== SEPTIN14 Septin-14, Homo sapiens ==

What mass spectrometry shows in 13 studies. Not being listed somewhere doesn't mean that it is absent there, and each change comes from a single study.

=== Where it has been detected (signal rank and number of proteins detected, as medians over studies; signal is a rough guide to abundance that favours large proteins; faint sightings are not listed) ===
* iPSC-derived neural stem cells (Homo sapiens with Dengue virus)	#52 of 1500 (1 study)
* parietal cortex	#130 of 3700 (1 study)
* iPSC-derived neural stem cells	#87 of 1500 (1 study)
* temporal lobe	#240 of 3800 (1 study)
* occipital cortex	#260 of 3800 (1 study)
* medulla oblongata	#270 of 2900 (1 study)
* seminal vesicle	#260 of 1800 (1 study)
* anus	#300 of 2600 (1 study)
* adrenal gland	#470 of 3600 (1 study)
* appendix	#360 of 2000 (1 study)
* tonsil	#400 of 2200 (1 study)
* placenta	#460 of 2500 (1 study)
* aortic smooth muscle cells	#700 of 5300 (1 study)
* ovary	#590 of 2300 (1 study)
* thyroid	#640 of 2200 (1 study)
* endometrium	#870 of 4000 (1 study)
* testis	#1200 of 3900 (2 studies, 380 to 2000)
* urinary bladder	#880 of 1600 (1 study)
* decidua	#1000 of 1900 (1 study)
* substantia nigra	#1700 of 5200 (1 study)
* MO3.13 cells	#1300 of 2000 (1 study)
* brain	#2200 of 5100 (2 studies, 250 to 4200)
* craniopharyngioma	#3000 of 5300 (1 study)

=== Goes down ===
* iPSC 201B7 vs parental dermal fibroblasts, in human induced pluripotent stem cells 201B7 vs human dermal fibroblasts HDF1388 in culture: quantified only in Fibroblasts (n=3)

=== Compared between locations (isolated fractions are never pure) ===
* blood vessels vs alveoli, in laser-microdissected formalin-fixed paraffin-embedded lung sections from people with idiopathic pulmonary fibrosis: 2.4× higher (n=3)